TAOK3 (TAO kinase 3) in Chlorocebus sabaeus

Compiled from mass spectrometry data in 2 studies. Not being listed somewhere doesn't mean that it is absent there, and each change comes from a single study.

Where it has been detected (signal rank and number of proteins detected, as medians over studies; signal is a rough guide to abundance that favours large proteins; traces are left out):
- Vero E6 cells (Chlorocebus sabaeus with Severe acute respiratory syndrome coronavirus 2) | no. 3900 of 6100 (1 study)
- Vero E6 cells | no. 4200 of 6100 (1 study)
- COS-7 cells | no. 4900 of 7900 (1 study)